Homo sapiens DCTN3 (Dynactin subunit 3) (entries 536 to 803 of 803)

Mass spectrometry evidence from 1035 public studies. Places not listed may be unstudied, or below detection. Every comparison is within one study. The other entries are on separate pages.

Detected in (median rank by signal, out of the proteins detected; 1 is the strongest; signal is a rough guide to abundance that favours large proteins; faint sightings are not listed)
KARPAS-45 cells  rank 2100 of 3400 (1 study)
OE19 cells  rank 2100 of 3200 (1 study)
meibomian gland carcinoma cells  rank 2200 of 3800 (1 study)
MM.1S cells  rank 2700 of 5600 (8 studies, middle half 1800 to 3100)
LP-1 cells  rank 3300 of 8100 (1 study)
Kasumi-1 cells  rank 2400 of 4500 (3 studies, 1800 to 3100)
TIG-3 cells  rank 3000 of 6700 (1 study)
iPS cells  rank 2300 of 3800 (4 studies, 2200 to 2300)
CD4+ T cells  rank 3200 of 7700 (2 studies, 2600 to 3800)
naive T cells  rank 2700 of 5400 (1 study)
kidney tubulointerstitium  rank 3000 of 6800 (1 study)
OE33 cells  rank 2700 of 5500 (1 study)
H441 cells  rank 3200 of 7700 (2 studies, 2900 to 3600)
HBEC3-KT cells  rank 2500 of 4600 (1 study)
KM12L4a cells  rank 2800 of 5600 (1 study)
PNT1A cells  rank 2700 of 5300 (1 study)
MOLM-13 cells  rank 3200 of 7600 (2 studies, 2700 to 3700)
hESC-derived organoids  rank 3100 of 7200 (1 study)
liver  rank 2600 of 4900 (14 studies, middle half 1900 to 2800)
urothelial cells (Homo sapiens with BK polyomavirus)  rank 3200 of 7500 (1 study)
OMM2.5 cells  rank 2100 of 3400 (1 study)
MOLT-16 cells  rank 2100 of 3400 (1 study)
ileum  rank 2200 of 3500 (1 study)
HPAC cells  rank 2900 of 6100 (1 study)
SW1990 cells  rank 3100 of 7000 (1 study)
IMR-32 cells  rank 2100 of 3200 (1 study)
ovarian carcinoma  rank 2500 of 4400 (1 study)
RPMI-8226 cells  rank 2900 of 6200 (2 studies, 2500 to 3400)
THP-1 cells (Homo sapiens with Mycobacterium marinum)  rank 2100 of 3100 (1 study)
SEM cells  rank 3400 of 8100 (1 study)
ALL-SIL cells  rank 2200 of 3300 (1 study)
intestinal epithelial cell monolayers  rank 2800 of 5500 (1 study)
urothelial tumoroids  rank 2300 of 3800 (1 study)
ML-2 cells  rank 2900 of 5800 (1 study)
SD-1 cells  rank 2900 of 5700 (1 study)
HLE-B3 cells  rank 2600 of 4600 (1 study)
U937 cells  rank 2900 of 5800 (5 studies, 1600 to 3800)
entorhinal cortex  rank 2600 of 4800 (1 study)
LS1034 cells  rank 3400 of 7900 (1 study)
HMy2.C1R cells  rank 3400 of 7700 (1 study)
PSN1 cells  rank 3600 of 8900 (1 study)
tumor pericytes  rank 2900 of 5600 (1 study)
SNU-423 cells  rank 3100 of 6600 (1 study)
AsPC-1 cells  rank 2800 of 5300 (2 studies, 2200 to 3500)
HPNE cells  rank 2700 of 4900 (1 study)
T2 cells  rank 2600 of 4700 (1 study)
CD34+ bone marrow cells  rank 2500 of 4100 (1 study)
HGEK-16 gingival keratinocytes (Homo sapiens with Aggregatibacter aphrophilus)  rank 2200 of 3300 (1 study)
HSB-2 cells  rank 2200 of 3300 (1 study)
cancer cell lines  rank 3200 of 6900 (2 studies, 2500 to 4000)
NB4 cells  rank 2700 of 4900 (2 studies, 2000 to 3400)
SK-BR-3 cells  rank 2900 of 5700 (2 studies, 2900 to 3000)
LS180 cells  rank 4100 of 11000 (1 study)
AML blasts  rank 2800 of 5000 (1 study)
CCRF-CEM cells  rank 2400 of 3600 (1 study)
AGS cells  rank 2800 of 5300 (3 studies, 2000 to 3000)
liver spheroids  rank 3000 of 5900 (1 study)
pancreatic cancer cell lines  rank 2300 of 3500 (1 study)
organotypic epidermis  rank 3200 of 6700 (1 study)
HCCLM3 cells  rank 3000 of 5800 (1 study)
hippocampal graft (Homo sapiens with Mus musculus)  rank 3400 of 7600 (1 study)
mature monocyte-derived dendritic cells (Homo sapiens with human herpesvirus 1)  rank 2400 of 3800 (1 study)
A549 cells (Homo sapiens with Human adenovirus C serotype 5)  rank 3000 of 5600 (1 study)
ME-1 cells  rank 3000 of 5800 (1 study)
HEL92.1.7 cells  rank 3100 of 5800 (1 study)
NALM-6 cells  rank 3600 of 8100 (1 study)
bone marrow stromal stem cells  rank 2400 of 3700 (1 study)
MEL202 R625G-DEG cells  rank 3600 of 7900 (1 study)
pleura  rank 3000 of 5500 (1 study)
UT-7 cells  rank 3100 of 5900 (1 study)
AML cells  rank 3100 of 5800 (4 studies, 2400 to 4100)
H4 cells  rank 2900 of 5100 (1 study)
SiHa cells (Homo sapiens with Human papillomavirus type 16)  rank 2600 of 3900 (1 study)
ChiPS4 cells  rank 2600 of 3900 (1 study)
astrocytes (Homo sapiens with Human immunodeficiency virus 1 with Severe acute respiratory syndrome coronavirus 2)  rank 3100 of 5600 (1 study)
oral squamous cell carcinoma  rank 2800 of 4600 (1 study)
BE(2)-C cells  rank 3600 of 7400 (1 study)
urothelial tumor cells  rank 2600 of 3700 (1 study)
EOL-1 cells  rank 3200 of 5900 (1 study)
HL-60 cells  rank 3200 of 5700 (3 studies, 3100 to 3300)
OCI-AML2 cells  rank 3100 of 5200 (2 studies, 2200 to 4000)
Burkitt lymphoma tumor  rank 3000 of 4900 (1 study)
HEK293A cells  rank 2900 of 4400 (1 study)
Capan-2 cells  rank 3000 of 4900 (1 study)
Huh7 cells (Homo sapiens with Severe acute respiratory syndrome coronavirus 2)  rank 3300 of 5900 (2 studies, 1700 to 5000)
induced hepatocytes  rank 3400 of 5900 (1 study)
skin tumor  rank 3500 of 6500 (1 study)
liver metastasis  rank 3700 of 7000 (1 study)
CA1 region of hippocampus  rank 3200 of 5300 (1 study)
colon cancer cells  rank 3500 of 6100 (1 study)
SU.86.86 cells  rank 4000 of 7900 (1 study)
KBM-7 cells  rank 3900 of 7500 (1 study)
TEX cells  rank 3800 of 6800 (1 study)
VCaP cells  rank 3600 of 6300 (2 studies, 3000 to 4300)
MM6 cells  rank 3600 of 5900 (1 study)
PLB-985 cells  rank 3600 of 5900 (1 study)
RS4;11 cells  rank 3600 of 5800 (1 study)
LS174T cells  rank 3600 of 6000 (1 study)
AMO-1 cells  rank 3400 of 5300 (1 study)
Mono-Mac-6 cells  rank 3700 of 6000 (1 study)
PL-21 cells  rank 3600 of 5700 (1 study)
SIG-M5 cells  rank 3700 of 5800 (1 study)
LM3 cells  rank 3500 of 5300 (1 study)
NT2-D1 cells  rank 3400 of 5000 (1 study)
bladder cancer cell lines  rank 3400 of 4900 (1 study)
SET-2 cells  rank 3700 of 5900 (1 study)
KG-1 cells  rank 3800 of 6000 (1 study)
GP2d cells  rank 3900 of 6200 (1 study)
N/TERT-1 keratinocytes  rank 4200 of 6900 (1 study)
OCI-Ly1 cells  rank 4600 of 7900 (1 study)
SKM-1 cells  rank 4000 of 6000 (1 study)
OV231 cells  rank 4400 of 7200 (1 study)
PEO1 cells  rank 4100 of 6300 (1 study)
KG-1a cells  rank 4000 of 6000 (1 study)
293T cells  rank 4600 of 7600 (1 study)
OCI-AML5 cells  rank 4000 of 5900 (1 study)
293T cells (Homo sapiens with Severe acute respiratory syndrome coronavirus 2)  rank 4600 of 7600 (1 study)
RC-K8 cells  rank 5000 of 7800 (1 study)
D283 Med cells  rank 6700 of 9600 (1 study)

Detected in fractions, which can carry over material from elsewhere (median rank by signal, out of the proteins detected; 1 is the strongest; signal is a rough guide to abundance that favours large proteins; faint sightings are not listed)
C91/PL cells, virions (Homo sapiens with Human T-lymphotropic virus 1)  rank 97 of 2100 (1 study)
PC-3 cells, extracellular vesicles  rank 310 of 3600 (1 study)
KE-37 cells, centrosomes  rank 380 of 3000 (1 study)
IMR-90 cells, soluble fraction  rank 620 of 7100 (1 study)
IMR-90 cells, insoluble fraction  rank 730 of 7300 (1 study)
retina, RIPA buffer extract  rank 730 of 4600 (1 study)
breast fibroblasts, extracellular vesicles  rank 480 of 1900 (1 study)
retina, lysis buffer extract  rank 770 of 4400 (1 study)
fetal cortex cerebroids, soluble ECM fraction  rank 660 of 2800 (1 study)
engineered vascular tissue, soluble extract  rank 1200 of 8100 (1 study)
foreskin fibroblasts, cytoplasm  rank 1000 of 5900 (1 study)
iPSC-derived astrocytes, extracellular vesicles  rank 850 of 3600 (1 study)
spinal cord, synaptoneurosomes  rank 1100 of 5500 (1 study)
MDA-MB-231 cells, cytosol  rank 950 of 4200 (1 study)
BEAS-2B cells, cytoplasm  rank 990 of 3800 (1 study)
brain white matter, myelin  rank 1100 of 4600 (1 study)
iPSC-derived astrocytes, extracellular vesicles (Homo sapiens with JC polyomavirus)  rank 1000 of 3600 (1 study)
HBEC34-KT cells, culture medium  rank 1200 of 5000 (1 study)
Jurkat cells, extracellular vesicles  rank 1200 of 4600 (1 study)
MDA-MB-231 cells, nucleus  rank 1200 of 4600 (1 study)
HEK293 cells, soluble fraction  rank 1200 of 4200 (1 study)
cerebral cortex, microvessels  rank 1500 of 6100 (1 study)
fibroblasts, cytosol  rank 1600 of 6100 (1 study)
cerebral cortex, synaptoneurosomes  rank 1600 of 5400 (1 study)
fibroblasts, cytosol (Homo sapiens with Murine respirovirus)  rank 1800 of 5900 (1 study)
angular gyrus, sarkosyl-insoluble fraction  rank 2200 of 7500 (1 study)
A549 cells, early endosomes (Homo sapiens with Influenza A virus)  rank 2200 of 7400 (1 study)

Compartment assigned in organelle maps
cytosol  NCI-H1975 cells, NCI-H2009 cells, NCI-H727 cells, HEK293 cells

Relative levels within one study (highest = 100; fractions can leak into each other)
kidney cancer cell lines 100, thyroid cancer cells 84, pleura cancer cell lines 78, central nervous system cancer cell lines 76, down to esophagus cancer cell lines 48
cortical neurons 100, neural progenitor cells 87, induced pluripotent stem cells 20
foreskin fibroblasts 100, embryoid bodies 52, induced pluripotent stem cells 39
foreskin fibroblasts 100, embryoid bodies 65, embryonic stem cells 51
foreskin fibroblasts 100, embryoid bodies 64, embryonic stem cells 55
SD-1 cells 100, ML-2 cells 99, ME-1 cells 89, HEL92.1.7 cells 83, down to KG-1a cells 42
TT cells 100, COR-L24 cells 70, KYSE-270 cells 53, SU.86.86 cells 24
foreskin fibroblasts 100, embryonic stem cells 37
RPE1 cells 100, U2OS cells 62, HEK293T cells 53, HCT116 cells 36
SNU-387 cells 100, HLF cells 71, HLE cells 69, PLC/PRF/5 cells 61, down to HepG2 cells 30
MCF7 cells 100, NCI-H2030 cells 87, LPS141 cells 83, SK-MEL-147 cells 80, down to K562 cells 47
MIA PaCa-2 cells 100, Panc 10.05 cells 85, HPAC cells 49, SW1990 cells 43, down to AsPC-1 cells 36
SNU-387 cells 100, HLF cells 71, HLE cells 70, PH5CH-LTm cells 62, down to HepG2 cells 30
SK-OV-3 cells 100, NIH:OVCAR-3 cells 83, OVSAHO cells 81, CaOV3 cells 72, down to A2780 cells 41
fractions of neural stem cells: cytosol 100, whole 87, nucleus 38
fractions of MDA-MB-231 cells: large extracellular vesicles 100, blebbisomes 85, motile vesicles 70, small extracellular vesicles 43

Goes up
human 22Rv1 prostate cancer cells | PeS-9 (4 µM, 48 h) vs DMSO vehicle | quantified only in PeS-9 48 h (n=3)
chromatin fraction of human BLaER1 cells | 24 h after induction vs uninduced, both DMSO vehicle | 1.7x (n=3)
human BT-549 breast cancer cells vs human MCF-10A breast epithelial cells | BT-549 triple-negative breast cancer cells vs non-tumorigenic MCF-10A cells | 2.1x (n=9)
human Calu-3 cells | SARS-CoV-2 infection (24 h) vs mock | 1.4x (n=3)
human cerebral organoids derived from stem cells | day 43 vs day 0 of differentiation | 1.5x (n=4)
human cerebral organoids derived from stem cells | day 70 vs day 0 of differentiation | 1.8x (n=4)
human cerebral organoids derived from stem cells | day 120 vs day 0 of differentiation | 1.8x (n=4)
10-week cortical organoids differentiated from human induced pluripotent stem cells vs human induced pluripotent stem cells (UCLiOO017-A-1 line) | cortical organoids (IDMA medium) vs undifferentiated iPSCs | 6.4x (n=3)
10-week cortical organoids differentiated from human induced pluripotent stem cells vs human induced pluripotent stem cells (UCLiOO017-A-1 line) | cortical organoids (BrainPhys medium) vs undifferentiated iPSCs | 5.2x (n=3)
human neural stem cells differentiated in culture for 14 days vs human neural stem cells in culture | 14 days of differentiation (PBS) vs undifferentiated | 1.9x (n=3)
human HCC827 lung adenocarcinoma cells | gefitinib-resistant HCC827/GR vs parental HCC827 | 1.8x (n=3)
human HEK cells with inducible His-tagged AFG3L2 | doxycycline-induced AFG3L2 E408Q vs uninduced (DMSO) | 1.5x (n=5)
human HEK293T cells | MG132 vs DMSO in complete medium | 1.6x (n=4)
human HEK293T cells | MG132 vs DMSO in cysteine-free medium | 2.3x (n=4)
human hTERT RPE-1 retinal pigment epithelial cells | ionizing radiation-induced senescence vs proliferating cells | 1.6x (n=4)
human hiPSC-derived Ngn2-induced neurons vs human hiPSCs | Ngn2-induced neurons (18 days) vs hiPSCs | 2.9x (n=2)
H9 human embryonic stem cells differentiating into induced neurons by NGN2 induction | day 2 vs day 0 of neuronal differentiation | 1.6x (n=2)
H9 human embryonic stem cells differentiating into induced neurons by NGN2 induction | day 4 vs day 0 of neuronal differentiation | 1.8x (n=2)
H9 human embryonic stem cells differentiating into induced neurons by NGN2 induction | day 6 vs day 0 of neuronal differentiation | 2.3x (n=2)
H9 human embryonic stem cells differentiating into induced neurons by NGN2 induction | day 8 vs day 0 of neuronal differentiation | 2.3x (n=2); this study has 2 more such comparisons
human iPSC-derived NGN2-induced glial-free excitatory neurons (igNeurons) differentiated from iPSCs | 9 days of differentiation vs undifferentiated iPSCs | 4.8x (n=3)
human iPSC-derived NGN2-induced glial-free excitatory neurons (igNeurons) differentiated from iPSCs | day 40 neurons vs undifferentiated iPSCs | 4x (n=3)
human iPSC-derived cells carrying doxycycline-inducible NGN2, cultured feeder-free | day 7 of neuronal induction vs undifferentiated iPSCs | 4x (n=3)
human iPSC-derived cells carrying doxycycline-inducible NGN2, cultured feeder-free | day 14 of neuronal induction vs undifferentiated iPSCs | 3.3x (n=3)
human iPSC-derived cardiomyocytes | day 60 vs day 5 of maturation, wild type | 1.9x (n=3)
human induced pluripotent stem cells differentiated into keratinocytes in culture | day 17 of differentiation vs day 0 | 2.4x (n=5)
human NGN3-inducible iPSC-derived neurons (NGN3m line) differentiated in culture | day 3 vs day 0 of doxycycline-induced NGN3 differentiation | 2x (n=3)
human NGN3-inducible iPSC-derived neurons (NGN3m line) differentiated in culture | day 5 vs day 0 of doxycycline-induced NGN3 differentiation | 3.3x (n=3)
human NGN3-inducible iPSC-derived neurons (NGN3m line) differentiated in culture | day 5 vs day 3 of doxycycline-induced NGN3 differentiation | 1.6x (n=3)
human Ff-I01 iPSCs differentiated into hepatocyte-like cells in 2D culture | day 4 of differentiation vs day 0 iPSCs | 1.4x (n=2)
human LUHMES cells differentiated towards neurons in culture | day 15 of differentiation vs day 0, wild type | 3.1x (n=3)
human MDA-MB-231 breast cancer cells | palbociclib (7 days) vs DMSO, in serum-containing medium | 1.4x (n=2)
human MDA-MB-231 breast cancer cells | palbociclib (7 days) vs DMSO, serum-free medium for the last 24 h | 1.4x (n=3)
serum-free culture medium of human MDA-MB-231 breast cancer cells | palbociclib (7 days) vs DMSO | 1.3x (n=3)
human MDA-MB-231 breast cancer cells vs human MCF-10A breast epithelial cells | MDA-MB-231 triple-negative breast cancer cells vs non-tumorigenic MCF-10A cells | 2.1x (n=9)
human MO3.13 oligodendroglial cell line | PMA (96 h) vs untreated | 1.5x (n=3)
neural progenitor cells differentiated from human induced pluripotent stem cells vs human induced pluripotent stem cells | neural progenitor cells vs pluripotent stem cells | 4.2x (n=6)
3D neural stem cell spheroids derived from human SBAD2 iPSCs by neural induction vs human SBAD2 induced pluripotent stem cells | day 21 neural stem cells vs day 0 iPSCs | 2.1x (n=5)
human erythrocytes isolated from peripheral blood vs human circulating reticulocytes isolated from peripheral blood | erythrocytes vs circulating reticulocytes | 2.2x (n=4)
human ReNcell neural stem cells differentiated into neurons | day 8 vs day 0 of neuronal induction, 2D culture | 1.5x (n=2)
human ReNcell neural stem cells differentiated into neurons | day 18 vs day 0 of neuronal induction, 2D culture | 1.8x (n=2)
human RPE1 cells arrested in G1 with palbociclib | palbociclib alone (enlarged) vs palbociclib plus Torin1 for 6 days | 1.3x (n=3)
human pluripotent stem cells differentiating into cerebral organoids | 4 days vs 0 min of differentiation | 1.3x (n=4)
human pluripotent stem cells differentiating into cerebral organoids | 8 days vs 0 min of differentiation | 1.4x (n=4)

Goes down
human 22Rv1 prostate cancer cells vs human RWPE-1 benign prostate epithelial cells | 22Rv1 prostate cancer cells vs benign RWPE-1 cells, both in MEM | 2x (n=3)
primary human brain astrocytes cultured from healthy cortical tissue | HIV-1 and SARS-CoV-2 co-infection vs mock | 1.8x (n=3)
primary B cells isolated from human peripheral blood and cultured | EBV infection (7 days) vs uninfected | 1.3x (n=3)
human bone marrow-derived mesenchymal stromal cells expanded in culture | adipogenic differentiation (14 days) vs undifferentiated | 2.4x (n=5)
brain microvessels isolated from post-mortem human cortex | development group (neonates and infants) vs children and adults | 2x (n=10)
human neocortex-derived neuroepithelial stem cell cultures | 30 days of differentiation vs undifferentiated stem cells | 2.5x (n=3)
human neocortex-derived neuroepithelial stem cell cultures | 60 days of differentiation vs undifferentiated stem cells | 2.7x (n=3)
human neocortex-derived neuroepithelial stem cell cultures | 90 days of differentiation vs undifferentiated stem cells | 1.9x (n=3)
frontal cortex tissue homogenates from human donors | Alzheimer's disease (Braak 4-6) vs non-demented controls (Braak 0-3) | 1.8x (n=30)
human HEK293 cells grown on galactose medium | HA-tagged Orf9b expression vs mock, in TOM70 knockdown cells | quantified only in KD mock (n=4)
human HEK293T cells | NDUFS2 knockout vs wild type | 1.6x (n=3)
human HEK293T cells | ATP5PD knockout vs wild type | 1.7x (n=3)
human iPSC-derived NGN2-induced glial-free excitatory neurons (igNeurons) differentiated from iPSCs | day 15 vs day 9 of differentiation | 1.5x (n=3)
human induced pluripotent stem cells 201B7 vs human dermal fibroblasts HDF1388 in culture | iPSC 201B7 vs parental dermal fibroblasts | 2.5x (n=3)
infrarenal abdominal aorta tissue from human adults | aneurysm tissue without thrombus vs control aorta | 1.6x (n=5)
human Ff-I01 iPSCs differentiated into hepatocyte-like cells in 2D culture | day 17 of differentiation vs day 0 iPSCs | 1.5x (n=2)
lysosomes isolated by Lyso-IP from human K562 CRISPRi cells (total lysosomal extract) | ATP6V1E1 knockdown vs non-targeting control | 1.4x (n=3)
human KM-12 colorectal cancer cells | 100 nM CG-428 (2 h) vs DMSO | 2.4x (n=3)
human KM-12 colorectal cancer cells | 100 nM JWJ-378 (6 h) vs DMSO | 2.8x (n=3)
formalin-fixed paraffin-embedded liver tissue from patients with hepatocellular carcinoma | lymphocyte-rich hepatocellular carcinoma vs adjacent normal tissue | 2.2x (n=13)
human LNCaP prostate cancer cells vs human RWPE-1 benign prostate epithelial cells | LNCaP prostate cancer cells vs benign RWPE-1 cells, both in MEM | 2.2x (n=3)
human MCF-7 breast cancer cells FACS-sorted from 3D spheroids | co-culture with neural progenitor cells vs spheroids alone | 1.4x (n=4)
mitochondria isolated from human MCF-7 cells | ruxolitinib vs untreated, both in hypoxia (1% O2) | 6.3x
human OCI-Ly18 diffuse large B cell lymphoma cells | EZH2 inhibitor vs DMSO | 1.6x (n=4)
human PaTu-8902 pancreatic cancer cells | 500 nM brequinar (7 days) vs DMSO | 1.5x (n=3)
human PaTu-8902 pancreatic cancer cells | 5 uM brequinar (7 days) vs DMSO | 1.3x (n=3)
human PC3 prostate cancer cells vs human RWPE-1 benign prostate epithelial cells | PC3 prostate cancer cells vs benign RWPE-1 cells, both in MEM | 1.8x (n=3)

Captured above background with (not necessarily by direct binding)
RIME pull-downs from human 42D enzalutamide-resistant prostate cancer cells | ARNTL pull-down vs IgG, enzalutamide-resistant 42D cells | 14x (n=4)
anti-FLAG pull-downs from human AC16 cardiomyocytes | FLAG-PLIN5 pull-down vs FLAG-β-Gal pull-down | quantified only in PLIN5 wt IP (n=3)
anti-FLAG pull-downs from human AC16 cardiomyocytes | FLAG-PLIN5(Δ461-463) pull-down vs FLAG-β-Gal pull-down | quantified only in PLIN5 Δ461-463 IP (n=3)
Sid-bait resin pull-downs from human cultured cells | Sid bait pull-down vs resin without bait, monensin-treated cells | quantified only in monensin, Sid (n=3)
immunoprecipitates from DSP-crosslinked human HCT116 cells | anti-Protrudin immunoprecipitation vs no-antibody control | 2.8x (n=3)
immunoprecipitates from human HCT116 cells | AXIN1 pull-down vs rabbit IgG, both DMSO 30 min | quantified only in AXIN1 DMSO (n=4)
pull-downs from the nuclear fraction of DSP-crosslinked human HEK293-F cells | anti-CCT3 IP vs mock IgG IP, nuclear fraction | quantified only in nucleus CCT3 (n=4)
anti-menin immunoprecipitation from human Hs 578T cells | anti-menin IP vs beads without antibody | 2.2x (n=3)
anti-His magnetic bead pull-downs from lysates of human Huh7 cells | His-VHHp62 pull-down vs beads without VHHp62 | 2.2x (n=3)
RIME pull-downs from human LNCaP prostate cancer cells | ARNTL pull-down vs IgG, cells in FBS | 20x (n=4)
RIME pull-downs from human LNCaP prostate cancer cells | ARNTL pull-down vs IgG, cells treated with enzalutamide for 48 h | 16x (n=4)
streptavidin pull-downs from human NB4 promyelocytic leukemia cells differentiated with ATRA for 7 days | BirA-KINDLIN3 vs wild type, both with biotin | quantified only in BirA-KINDLIN3 + biotin (n=3)

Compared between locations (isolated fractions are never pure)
Homo sapiens | embryonal carcinoma cells vs foreskin fibroblasts | quantified only in Fibroblasts (n=3)
Homo sapiens | cancer-associated fibroblasts vs cancer cell lines | 1.9x higher (n=3)
Homo sapiens CD4+ T cells | nucleus vs cytosol, resting cells | 2.5x lower (n=3)
Homo sapiens CD4+ T cells | membrane/organelle fraction vs cytosol, resting cells | 2.8x lower (n=3)
Homo sapiens | embryonic stem cells vs foreskin fibroblasts | 2.6x lower (n=3)
laser-capture microdissected formalin-fixed lung tissue from humans | fibroblastic foci vs IPF alveoli | 3.8x higher (n=12)
Homo sapiens | fibroblasts vs iPSCs | 2.6x higher (n=3)
Homo sapiens | foreskin fibroblasts vs H9 embryonic stem cells | 2x higher (n=3)
Homo sapiens | foreskin fibroblasts vs HS980 embryonic stem cells | 1.8x higher (n=3)
Homo sapiens foreskin fibroblasts | nuclear vs cytoplasmic fraction, mock-infected | 3.3x lower (n=3)
Homo sapiens | hepatic stellate cells vs hepatocytes | 3.3x higher (n=3)
Homo sapiens | HepG2 cells vs PH5CH hepatocytes | 2x lower (n=3)
extracellular vesicles from conditioned medium of human Jurkat cells | 100,000 g pellet vs 10,000 g pellet | 1.6x lower (n=3)
Homo sapiens | liver sinusoidal endothelial cells vs hepatocytes | 2.4x higher (n=3)
extracellular vesicles from human MDA-MB-231 breast cancer cells | MoVes vs small EVs | 1.6x higher (n=3)
human neural stem cells | nucleus vs whole cell input | 2.1x lower (n=4)
human neural stem cells | nucleus vs cytosol | 2.6x lower (n=4)
Homo sapiens | hSYN1::dTomato+ neurons vs SOX2::EGFP+ progenitors at day 40 | 1.5x higher (n=3)
Homo sapiens | hSYN1::dTomato+ neurons vs SOX2::EGFP+ progenitors at day 60 | 1.4x higher (n=3)
Homo sapiens | hSYN1::dTomato+ neurons vs SOX2::EGFP+ progenitors at day 120 | 1.3x higher (n=3)
Homo sapiens | RKO cells vs iPSCs | 1.7x higher (n=3)

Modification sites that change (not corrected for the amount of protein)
Y72 phosphotyrosine (O75935): washed blood platelets from healthy adult volunteers | CRP-XL (10 µg/ml, 5 min) vs resting | 1.8x lower (n=5)